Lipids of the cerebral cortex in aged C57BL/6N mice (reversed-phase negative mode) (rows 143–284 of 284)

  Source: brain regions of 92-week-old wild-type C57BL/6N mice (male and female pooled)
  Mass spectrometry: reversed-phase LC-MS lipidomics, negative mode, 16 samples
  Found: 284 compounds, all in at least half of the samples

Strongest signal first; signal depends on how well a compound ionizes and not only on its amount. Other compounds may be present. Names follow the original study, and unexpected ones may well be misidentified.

  PE O-37:3 or PE P-37:2
  PE O-40:4 or PE P-40:3
  PG 18:1_18:1
  PS 18:1_20:1
  PI 18:0_18:2
  PG 20:4_22:6
  PE 16:0_16:1
  PE O-37:2 or PE P-37:1
  PI 17:0_20:4
  PC O-34:2
  FA 21:0
  FA 19:1
  PE O-42:3 or PE P-42:2
  PE O-32:2 or PE P-32:1
  FA 26:1
  PC 38:3
  PE O-18:0_16:0
  PS 18:1_22:1
  EPA
  FA 22:3
  FA 25:0
  PI 16:0_20:3
  LPI 20:4
  PS 17:1_18:1
  PI 16:0_18:2
  PS 17:0_18:1
  PE 18:0_20:2
  LPI 16:0
  PE P-39:1 or PE O-39:2
  PE O-36:1 or PE P-36:0
  Cer 40:2;O2
  PE 20:0_22:6
  PG 16:0_22:6
  PI 18:2_20:4
  PI 20:1_20:4
  FA 24:6
  PG 18:1_20:4
  Capric acid
  LPS 22:6
  LPG 18:1
  PE 18:1_22:1
  PS 22:0_18:1
  PS 20:4_22:6
  PS 22:4_22:6
  PE 18:0_22:1
  Cer 34:2;O2
  PS 22:5_22:6
  PE O-35:3 or PE P-35:2
  PE O-38:1 or PE P-38:0
  FA 15:0
  PE 20:4_22:4
  PI 20:4_20:4
  PS 18:1_24:1
  SM 40:1;O2
  PI 18:0_20:1
  PI O-18:1_20:4 or PI P-18:0_20:4
  Montanic acid
  PI O-16:0_20:4
  GM3 36:1;O2
  PG 20:4_20:4
  PG 18:0_22:6
  PE 18:1_18:3
  PS 15:1_18:1
  FA 22:2
  PS O-19:0_18:1
  PC O-36:3
  SM 36:0;O2
  PG 17:0_18:1
  PS 16:0_20:4
  LPE 22:5
  PE O-22:2_22:4 or PE P-22:1_22:4
  PS 20:1_22:6
  PE O-42:4 or PE P-42:3
  PE 19:0_20:4
  LPS 18:0
  LPG 22:6
  PE 17:1_18:1
  LPC 18:0
  FA 13:0
  PE 18:1_24:1
  PI O-18:2_20:4 or PI P-18:1_20:4
  PE 14:0_22:6
  SM 42:3;O2
  PS O-18:1_22:6 or PS P-18:0_22:6
  PI 16:0_20:5
  PS 20:4_20:4
  PE O-17:0_22:6
  PI 20:3_20:4
  PE O-36:4 or PE P-36:3
  PE 24:0_18:1
  PE 34:3
  FA 24:5
  PI 20:4_22:6
  FA 21:1
  PG 18:1_22:6
  PE O-37:7 or PE P-37:6
  PG 18:1_18:2
  FA 38:6
  PI O-18:0_20:4
  PI O-16:0_22:6
  FA 18:2
  PC O-36:4
  FA 24:2
  Physeteric acid
  Linolenic acid
  PA 16:0_18:1
  PI 19:0_20:4
  FA 11:0
  PE 36:0
  PE O-36:6 or PE P-36:5
  PE O-33:2 or PE P-33:1
  PE O-42:2 or PE P-42:1
  PG 16:1_18:1
  FA 36:4
  LPS 18:1
  PE O-18:0_22:1
  PE 18:1_19:1
  PE 23:0_18:1
  PG 22:5_22:6
  PI 17:0_22:6
  PC O-36:5
  FA 15:1
  PG 16:0_17:0
  PE O-32:3 or PE P-32:2
  FA 16:3
  Cer 42:1;O2
  PG 22:4_22:6
  Cer 34:0;O2
  PS 41:6
  LPI 22:6
  PE O-38:8 or PE P-38:7
  Cer 40:0;O2
  FA 16:4
  PI 16:0_16:1
  FA 16:2
  PE 20:1_20:2 or PE 18:1_22:2
  PI 14:0_16:0
  Cer 32:1;O2
  PE O-18:0_20:0
  FAHFA 16:0/2:0
  PA 16:0_20:4
  FAHFA 18:0/2:0